## Drosophila melanogaster Uridine 5'-monophosphate synthase (r-l)

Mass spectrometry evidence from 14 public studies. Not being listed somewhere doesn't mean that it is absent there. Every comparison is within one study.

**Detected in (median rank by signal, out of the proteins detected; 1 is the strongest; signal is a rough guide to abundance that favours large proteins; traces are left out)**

  preblastoderm embryo extract: rank 120 of 2500 (1 study)
  embryo: rank 310 of 1600 (1 study)
  prepupa: rank 1100 of 6900 (1 study)
  S2R+ cells: rank 910 of 4200 (1 study)
  S2 cells (Drosophila melanogaster with Cricket paralysis virus): rank 760 of 1400 (1 study)
  S2 cells: rank 770 of 1400 (1 study)
  larva: rank 1600 of 5100 (2 studies)
  midgut: rank 1300 of 2400 (1 study)
  whole body: rank 1900 of 4900 (2 studies, 1000 to 2900)
  head: rank 2400 of 5800 (2 studies, 2000 to 2700)
  testis: rank 2600 of 5700 (1 study)

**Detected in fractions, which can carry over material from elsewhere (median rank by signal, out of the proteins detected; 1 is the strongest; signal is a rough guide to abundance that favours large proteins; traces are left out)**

  L2-4 cells, cytoplasm: rank 410 of 3300 (1 study)
  L2-4 cells, membranes: rank 850 of 3900 (1 study)
  S2 cells, lipid droplets: rank 870 of 4100 (1 study)
  L2-4 cells, soluble nuclear extract: rank 940 of 3800 (1 study)

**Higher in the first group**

  dissected guts of adult male Drosophila melanogaster | P. entomophila infection (6 h) vs uninfected | 1.5-fold (n=5)
  dissected guts of adult male Drosophila melanogaster | P. entomophila infection (16 h) vs uninfected | 2-fold (n=5)
  dissected guts of adult female Drosophila melanogaster | P. entomophila infection (16 h) vs uninfected | 2.4-fold (n=5)